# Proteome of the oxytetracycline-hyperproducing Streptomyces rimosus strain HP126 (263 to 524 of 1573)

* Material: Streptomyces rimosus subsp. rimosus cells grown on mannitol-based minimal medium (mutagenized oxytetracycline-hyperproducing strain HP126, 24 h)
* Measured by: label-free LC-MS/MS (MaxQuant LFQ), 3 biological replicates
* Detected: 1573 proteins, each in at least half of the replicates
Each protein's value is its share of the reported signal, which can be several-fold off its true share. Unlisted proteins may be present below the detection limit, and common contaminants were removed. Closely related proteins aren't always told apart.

263. SRIMR7_33925 – Argininosuccinate lyase; 0.075%
264. SRIMR7_07955 – Enhanced intracellular survival protein; 0.075%
265. SRIMR7_19670 – Thioredoxin-1; 0.074%
266. SRIMR7_34330 – Chorismate synthase; 0.074%
267. SRIMR7_12630 – 50S ribosomal protein L31; 0.074%
268. SRIMR7_16385 – Sensory transduction protein regX3; 0.074%
269. SRIMR7_11735 – Aspartyl/glutamyl-tRNA(Asn/Gln) amidotransferase subunit B; 0.073%
270. SRIMR7_17825 – Endoribonuclease L-PSP; 0.073%
271. SRIMR7_27100 – Nucleoside diphosphate kinase; 0.072%
272. SRIMR7_30965 – Glutamate synthase; 0.07%
273. SRIMR7_12315 – Thioredoxin; 0.07%
274. SRIMR7_39935 – Putative acyl-CoA dehydrogenase YdbM; 0.07%
275. SRIMR7_30420 – D-lactate dehydrogenase; 0.07%
276. SRIMR7_21555 – Lysine--tRNA ligase; 0.07%
277. SRIMR7_19725 – DNA polymerase III subunit beta; 0.07%
278. SRIMR7_34370 – Helix-turn-helix protein; 0.07%
279. SRIMR7_20440 – Tellurite resistance protein TerB; 0.069%
280. SRIMR7_16720 – Glyoxalase-like domain protein; 0.069%
281. SRIMR7_30575 – Beta-carbonic anhydrase 1; 0.068%
282. SRIMR7_25300 – UDP-glucose 4-epimerase; 0.068%
283. SRIMR7_41625 – Uncharacterized protein; 0.068%
284. SRIMR7_22230 – 50S ribosomal protein L11; 0.067%
285. SRIMR7_30250 – Cytochrome c oxidase subunit 2 precursor; 0.067%
286. SRIMR7_21300 – General stress protein 69; 0.066%
287. SRIMR7_27830 – Stress-induced bacterial acidophilic repeat motif protein; 0.066%
288. SRIMR7_35815 – Glucose-specific phosphotransferase enzyme IIA component; 0.066%
289. SRIMR7_12650 – Threonine synthase; 0.066%
290. SRIMR7_38210 – D-arabitol-phosphate dehydrogenase; 0.066%
291. SRIMR7_35145 – PTS-dependent dihydroxyacetone kinase, phosphotransferase subunit DhaM; 0.066%
292. SRIMR7_05495 – Xylulose-5-phosphate/fructose-6-phosphate phosphoketolase; 0.065%
293. SRIMR7_33630 – Phenylalanine--tRNA ligase alpha subunit; 0.065%
294. SRIMR7_31900 – Alkaline shock protein 23; 0.064%
295. SRIMR7_30800 – Phosphoribosyl isomerase A; 0.064%
296. SRIMR7_11745 – Glutamyl-tRNA(Gln) amidotransferase subunit A; 0.063%
297. SRIMR7_22155 – putative nucleotide-binding protein; 0.063%
298. SRIMR7_10185 – Vitamin B12-dependent ribonucleotide reductase; 0.063%
299. SRIMR7_29770 – putative glutamine synthetase 2; 0.063%
300. SRIMR7_13805 – DUF3117 domain-containing protein; 0.062%
301. SRIMR7_21685 – Glutamate-1-semialdehyde 2,1-aminomutase 2; 0.062%
302. SRIMR7_25740 – PTS system glucose-specific EIICB component; 0.062%
303. SRIMR7_20745 – YbjN domain-containing protein; 0.062%
304. SRIMR7_16210 – Trehalose-phosphate synthase; 0.062%
305. SRIMR7_02470 – LL-diaminopimelate aminotransferase; 0.061%
306. SRIMR7_11090 – 50S ribosomal protein L19; 0.061%
307. SRIMR7_01820 – GDP-mannose 4,6-dehydratase; 0.061%
308. SRIMR7_04535 – putative FAD-linked oxidoreductase; 0.061%
309. SRIMR7_28480 – Universal stress protein; 0.061%
310. SRIMR7_13380 – Peptide deformylase; 0.061%
311. SRIMR7_30650 – Cell division protein SepF; 0.06%
312. SRIMR7_30240 – Adenosine kinase; 0.06%
313. SRIMR7_11365 – 3-isopropylmalate dehydratase large subunit; 0.059%
314. SRIMR7_36685 – DUF5709 domain-containing protein; 0.059%
315. SRIMR7_30095 – Secreted protein; 0.059%
316. SRIMR7_11975 – NH(3)-dependent NAD(+) synthetase; 0.059%
317. SRIMR7_32030 – Enoyl-[acyl-carrier-protein] reductase; 0.059%
318. SRIMR7_10420 – Pyridoxamine 5-phosphate oxidase; 0.058%
319. SRIMR7_27170 – 50S ribosomal protein L21; 0.058%
320. SRIMR7_07350 – Inositol-1-monophosphatase; 0.058%
321. SRIMR7_18395 – Uracil phosphoribosyltransferase; 0.058%
322. SRIMR7_28555 – Heme-degrading monooxygenase HmoB; 0.058%
323. SRIMR7_36810 – Uncharacterized protein; 0.058%
324. SRIMR7_20075 – Dihydrolipoyllysine-residue acetyltransferase component of pyruvate dehydrogenase complex; 0.058%
325. SRIMR7_25350 – Peptide chain release factor 2; 0.057%
326. SRIMR7_12585 – ATP synthase subunit c; 0.057%
327. SRIMR7_27450 – S-(hydroxymethyl)mycothiol dehydrogenase; 0.057%
328. SRIMR7_32150 – putative kinase inhibitor; 0.057%
329. SRIMR7_15095 – Succinate dehydrogenase iron-sulfur subunit; 0.056%
330. SRIMR7_10745 – Proline--tRNA ligase; 0.056%
331. SRIMR7_12840 – Styrene monooxygenase StyA; 0.056%
332. SRIMR7_10720 – hypothetical protein; 0.056%
333. SRIMR7_12435 – putative acetyl-CoA acetyltransferase; 0.055%
334. SRIMR7_14170 – Fructose-1,6-bisphosphatase class 2; 0.055%
335. SRIMR7_34865 – putative succinyl-diaminopimelate desuccinylase; 0.055%
336. SRIMR7_25460 – NAD-dependent malic enzyme; 0.054%
337. SRIMR7_31160 – DNA polymerase I; 0.054%
338. SRIMR7_22055 – 2-oxoglutarate oxidoreductase subunit KorA; 0.054%
339. SRIMR7_17120 – Nucleoid-associated protein Lsr2; 0.054%
340. SRIMR7_10505 – Putative ribonuclease J; 0.053%
341. SRIMR7_36915 – Phthiocerol/phenolphthiocerol synthesis polyketide synthase type I PpsE; 0.053%
342. SRIMR7_07215 – putative 3-hydroxybutyryl-CoA dehydrogenase; 0.053%
343. SRIMR7_34385 – Dihydroorotase; 0.053%
344. SRIMR7_22340 – 30S ribosomal protein S19; 0.053%
345. SRIMR7_11635 – Acetolactate synthase small subunit; 0.053%
346. SRIMR7_21065 – phosphoribosylformylglycinamidine synthase subunit PurS; 0.053%
347. SRIMR7_10795 – NADP-dependent glyceraldehyde-3-phosphate dehydrogenase; 0.052%
348. SRIMR7_20800 – DUF3151 domain-containing protein; 0.052%
349. SRIMR7_33415 – Prokaryotic ubiquitin-like protein Pup; 0.052%
350. SRIMR7_14555 – Transcription elongation factor GreA; 0.052%
351. SRIMR7_09910 – dUTPase; 0.052%
352. SRIMR7_01780 – Erythronolide synthase, modules 1 and 2; 0.052%
353. SRIMR7_25285 – CDP-glycerol:poly(glycerophosphate) glycerophosphotransferase; 0.052%
354. SRIMR7_22165 – putative sugar epimerase YhfK; 0.051%
355. SRIMR7_22695 – Aerobic glycerol-3-phosphate dehydrogenase; 0.051%
356. SRIMR7_29475 – Peptidyl-prolyl cis-trans isomerase A; 0.051%
357. SRIMR7_21070 – Phosphoribosylformylglycinamidine synthase 1; 0.051%
358. SRIMR7_02450 – Enoyl-[acyl-carrier-protein] reductase; 0.05%
359. SRIMR7_22005 – Fumarylacetoacetate (FAA) hydrolase family protein; 0.05%
360. SRIMR7_10315 – ABC transporter glutamine-binding protein GlnH precursor; 0.05%
361. SRIMR7_10950 – Gamma-aminobutyraldehyde dehydrogenase; 0.05%
362. SRIMR7_25245 – NAD-specific glutamate dehydrogenase; 0.05%
363. SRIMR7_22050 – 2-oxoglutarate oxidoreductase subunit KorB; 0.05%
364. SRIMR7_38495 – DUF3140 domain-containing protein; 0.049%
365. SRIMR7_11265 – 50S ribosomal protein L32; 0.049%
366. SRIMR7_34340 – 3-dehydroquinate synthase; 0.049%
367. SRIMR7_10815 – 4-aminobutyrate aminotransferase GabT; 0.049%
368. SRIMR7_33355 – Methionine synthase; 0.049%
369. SRIMR7_12655 – Homoserine dehydrogenase; 0.049%
370. SRIMR7_02405 – Oxytetracycline polyketide synthase acyl carrier protein; 0.049%
371. SRIMR7_36295 – Uncharacterized protein; 0.049%
372. SRIMR7_07020 – Putative lipid kinase BmrU; 0.048%
373. SRIMR7_12450 – Chromosome partition protein Smc; 0.048%
374. SRIMR7_32605 – Chaperone protein HtpG; 0.048%
375. SRIMR7_24525 – Cellulose-binding protein; 0.048%
376. SRIMR7_33605 – Translation initiation factor IF-3; 0.048%
377. SRIMR7_31970 – Thermophilic serine proteinase precursor; 0.048%
378. SRIMR7_05970 – Aminopeptidase N; 0.048%
379. SRIMR7_34255 – DUF349 domain-containing protein; 0.048%
380. SRIMR7_08830 – FG-GAP repeat protein; 0.048%
381. SRIMR7_17855 – Yqey-like protein; 0.047%
382. SRIMR7_33440 – Pup--protein ligase; 0.047%
383. SRIMR7_32315 – Trehalase; 0.047%
384. SRIMR7_17330 – Inorganic pyrophosphatase; 0.047%
385. SRIMR7_05550 – DUF427 domain-containing protein; 0.046%
386. SRIMR7_05845 – Bifunctional IPC transferase and DIPP synthase; 0.046%
387. SRIMR7_37200 – LppX_LprAFG lipoprotein; 0.046%
388. SRIMR7_39975 – ATP-grasp domain-containing protein; 0.046%
389. SRIMR7_10705 – Ribosome-binding factor A; 0.045%
390. SRIMR7_18080 – Prolyl endopeptidase; 0.045%
391. SRIMR7_26005 – NlpC/P60 domain-containing protein; 0.045%
392. SRIMR7_31315 – putative metallo-hydrolase; 0.045%
393. SRIMR7_30660 – Cell wall synthesis protein Wag31; 0.045%
394. SRIMR7_27195 – Gamma-glutamyl phosphate reductase; 0.044%
395. SRIMR7_34270 – Histidine--tRNA ligase; 0.044%
396. SRIMR7_00860 – Putative nitroreductase; 0.044%
397. SRIMR7_07040 – Zinc-type alcohol dehydrogenase-like protein; 0.044%
398. SRIMR7_35995 – Long-chain-fatty-acid--CoA ligase; 0.043%
399. SRIMR7_22365 – 30S ribosomal protein S17; 0.043%
400. SRIMR7_17645 – DNA topoisomerase 1; 0.043%
401. SRIMR7_12100 – Quinone oxidoreductase 1; 0.043%
402. SRIMR7_24035 – UTP--glucose-1-phosphate uridylyltransferase; 0.043%
403. SRIMR7_11165 – Signal recognition particle protein; 0.043%
404. SRIMR7_18870 – Rv2525c-like glycoside hydrolase-like domain-containing protein; 0.043%
405. SRIMR7_14960 – Uncharacterized protein; 0.043%
406. SRIMR7_20060 – Transcriptional regulatory protein DevR (DosR); 0.043%
407. SRIMR7_22635 – DUF2264 domain-containing protein; 0.042%
408. SRIMR7_31335 – UvrABC system protein A; 0.042%
409. SRIMR7_30495 – DNA-binding protein; 0.042%
410. SRIMR7_20070 – 3-methyl-2-oxobutanoate dehydrogenase subunit beta; 0.041%
411. SRIMR7_01630 – Latex clearing protein precursor; 0.041%
412. SRIMR7_20035 – Bacterial proteasome activator; 0.041%
413. SRIMR7_17270 – 2-amino-4-hydroxy-6-hydroxymethyldihydropteridine pyrophosphokinase; 0.041%
414. SRIMR7_14190 – Fumarate hydratase class II; 0.041%
415. SRIMR7_08700 – Chlorite dismutase precursor; 0.041%
416. SRIMR7_16040 – Lipoprotein; 0.041%
417. SRIMR7_13700 – DEAD-box ATP-dependent RNA helicase CshA; 0.041%
418. SRIMR7_24310 – Uncharacterized protein; 0.041%
419. SRIMR7_25960 – Ribonucleotide monophosphatase NagD; 0.04%
420. SRIMR7_30665 – Isoleucine--tRNA ligase; 0.04%
421. SRIMR7_20990 – Phosphoribosylamine--glycine ligase; 0.04%
422. SRIMR7_32325 – ADP-ribose pyrophosphatase; 0.04%
423. SRIMR7_31540 – putative cysteine desulfurase; 0.04%
424. SRIMR7_10090 – RNA polymerase principal sigma factor HrdB; 0.039%
425. SRIMR7_20270 – Aspartate--tRNA ligase; 0.039%
426. SRIMR7_14780 – putative phosphomannomutase; 0.039%
427. SRIMR7_13580 – Putative glutaredoxin; 0.039%
428. SRIMR7_30895 – Indole-3-glycerol phosphate synthase; 0.039%
429. SRIMR7_27210 – Peptidase M48 domain-containing protein; 0.039%
430. SRIMR7_19575 – Single-stranded DNA-binding protein 2; 0.039%
431. SRIMR7_15320 – Choline oxidase; 0.039%
432. SRIMR7_33850 – Arginine biosynthesis bifunctional protein ArgJ; 0.039%
433. SRIMR7_08735 – Uroporphyrinogen decarboxylase; 0.038%
434. SRIMR7_17830 – DUF4177 domain-containing protein; 0.038%
435. SRIMR7_13055 – C-methyltransferase CouO; 0.038%
436. SRIMR7_37745 – alanine dehydrogenase; 0.038%
437. SRIMR7_32510 – Gas vesicle synthesis protein GvpL/GvpF; 0.038%
438. SRIMR7_26985 – Ribose-5-phosphate isomerase B; 0.038%
439. SRIMR7_19765 – Secreted protein; 0.038%
440. SRIMR7_02475 – Pyridoxamine 5-phosphate oxidase; 0.038%
441. SRIMR7_15190 – Serine hydroxymethyltransferase; 0.038%
442. SRIMR7_01715 – dTDP-3-amino-3,6-dideoxy-alpha-D-galactopyranose transaminase; 0.037%
443. SRIMR7_09865 – Potassium-transporting ATPase C chain; 0.037%
444. SRIMR7_21550 – Arginine--tRNA ligase; 0.037%
445. SRIMR7_10195 – LexA repressor; 0.037%
446. SRIMR7_05785 – Cyclic pyranopterin monophosphate synthase 1; 0.037%
447. SRIMR7_10535 – 4-hydroxy-tetrahydrodipicolinate reductase; 0.036%
448. SRIMR7_33335 – Aerobic glycerol-3-phosphate dehydrogenase; 0.036%
449. SRIMR7_20235 – putative M18 family aminopeptidase 2; 0.036%
450. SRIMR7_16350 – Putative TrmH family tRNA/rRNA methyltransferase; 0.036%
451. SRIMR7_12660 – Diaminopimelate decarboxylase; 0.036%
452. SRIMR7_27090 – Folylpolyglutamate synthase; 0.036%
453. SRIMR7_37900 – 6-phosphofructokinase 1; 0.036%
454. SRIMR7_16380 – DUF461 domain-containing protein; 0.036%
455. SRIMR7_28885 – Putative zinc ribbon domain protein; 0.035%
456. SRIMR7_11195 – Signal recognition particle receptor FtsY; 0.035%
457. SRIMR7_32135 – Modulator of FtsH protease HflK; 0.035%
458. SRIMR7_22435 – Translation initiation factor IF-1; 0.035%
459. SRIMR7_30900 – Tryptophan synthase beta chain; 0.035%
460. SRIMR7_27570 – 2-isopropylmalate synthase; 0.035%
461. SRIMR7_21015 – Phosphoribosylaminoimidazole-succinocarboxamide synthase; 0.035%
462. SRIMR7_14295 – PhoH-like protein; 0.034%
463. SRIMR7_19065 – Putative serine protease HhoA precursor; 0.034%
464. SRIMR7_25105 – Mannose-6-phosphate isomerase; 0.034%
465. SRIMR7_26015 – Murein DD-endopeptidase MepH precursor; 0.034%
466. SRIMR7_13660 – Glutathione-binding protein GsiB precursor; 0.034%
467. SRIMR7_20410 – Aerobic cobaltochelatase subunit CobN; 0.034%
468. SRIMR7_09500 – 2OG-Fe dioxygenase family protein; 0.034%
469. SRIMR7_14545 – Mycothiol S-conjugate amidase; 0.034%
470. SRIMR7_12555 – ATP synthase epsilon chain; 0.033%
471. SRIMR7_34425 – DNA-directed RNA polymerase subunit omega; 0.033%
472. SRIMR7_25795 – Putative peroxiredoxin; 0.033%
473. SRIMR7_10355 – recombinase A; 0.033%
474. SRIMR7_27665 – Pyruvate, phosphate dikinase; 0.033%
475. SRIMR7_10510 – 4-hydroxy-tetrahydrodipicolinate synthase; 0.033%
476. SRIMR7_31520 – FeS cluster assembly protein SufB; 0.033%
477. SRIMR7_22190 – bifunctional enoyl-CoA hydratase/phosphate acetyltransferase; 0.033%
478. SRIMR7_32695 – Glyoxalase-like domain protein; 0.033%
479. SRIMR7_31770 – L-ectoine synthase; 0.033%
480. SRIMR7_21940 – NADH-quinone oxidoreductase subunit E; 0.033%
481. SRIMR7_29765 – DSBA-like thioredoxin domain protein; 0.033%
482. SRIMR7_15805 – Iron-dependent repressor IdeR; 0.032%
483. SRIMR7_24925 – N5-carboxyaminoimidazole ribonucleotide mutase; 0.032%
484. SRIMR7_37735 – Cystathionine gamma-synthase; 0.032%
485. SRIMR7_23140 – D-alanyl-D-alanine carboxypeptidase DacF precursor; 0.032%
486. SRIMR7_28090 – Putative NADP-dependent oxidoreductase YfmJ; 0.032%
487. SRIMR7_13485 – UPF0182 protein SRIMR7_13485; 0.032%
488. SRIMR7_42395 – Major Facilitator Superfamily protein; 0.032%
489. SRIMR7_09840 – KDP operon transcriptional regulatory protein KdpE; 0.032%
490. SRIMR7_08435 – Glycosyl transferases group 1; 0.032%
491. SRIMR7_31885 – Helix-turn-helix domain-containing protein; 0.032%
492. SRIMR7_14815 – Putative aldehyde dehydrogenase AldA; 0.032%
493. SRIMR7_15325 – Betaine aldehyde dehydrogenase; 0.031%
494. SRIMR7_01145 – Uncharacterized protein; 0.031%
495. SRIMR7_00525 – Acyl-CoA dehydrogenase, middle domain; 0.031%
496. SRIMR7_07340 – DNA-binding transcriptional repressor ArsR; 0.031%
497. SRIMR7_34395 – Carbamoyl-phosphate synthase small chain; 0.031%
498. SRIMR7_13515 – Hydrolase; 0.031%
499. SRIMR7_34145 – Threonine--tRNA ligase; 0.031%
500. SRIMR7_22195 – bifunctional enoyl-CoA hydratase/phosphate acetyltransferase; 0.031%
501. SRIMR7_19080 – preprotein translocase subunit SecA; 0.031%
502. SRIMR7_13220 – Antitoxin; 0.03%
503. SRIMR7_16800 – Phosphate transport system permease protein PstA; 0.03%
504. SRIMR7_23935 – putative hydrolase YxeP; 0.03%
505. SRIMR7_14125 – Ribosome-binding ATPase YchF; 0.03%
506. SRIMR7_28750 – Maleylpyruvate isomerase family mycothiol-dependent enzyme; 0.03%
507. SRIMR7_30225 – Iron-sulfur cluster insertion protein ErpA; 0.03%
508. SRIMR7_01710 – Pentalenic acid synthase; 0.03%
509. SRIMR7_10515 – Thymidylate synthase ThyX; 0.03%
510. SRIMR7_02395 – Actinorhodin polyketide putative beta-ketoacyl synthase 1; 0.03%
511. SRIMR7_17030 – DNA integrity scanning protein DisA; 0.029%
512. SRIMR7_36920 – Alkanal monooxygenase alpha chain; 0.029%
513. SRIMR7_14185 – Fumarate hydratase class I, anaerobic; 0.029%
514. SRIMR7_24930 – Membrane dipeptidase (Peptidase family M19); 0.029%
515. SRIMR7_35860 – Glycogen accumulation regulator GarA; 0.029%
516. SRIMR7_33225 – L-cysteine:1D-myo-inositol 2-amino-2-deoxy-alpha-D-glucopyranoside ligase; 0.029%
517. SRIMR7_14270 – Alkyl hydroperoxide reductase subunit C; 0.029%
518. SRIMR7_08420 – Glycosyl transferase family 2; 0.029%
519. SRIMR7_28285 – General stress protein 16U; 0.029%
520. SRIMR7_15180 – Tryptophan--tRNA ligase; 0.029%
521. SRIMR7_10665 – 6 kDa early secretory antigenic target; 0.028%
522. SRIMR7_11770 – putative oxidoreductase; 0.028%
523. SRIMR7_22865 – GNAT family N-acetyltransferase; 0.028%
524. SRIMR7_24945 – UDP-glucose 6-dehydrogenase YwqF; 0.028%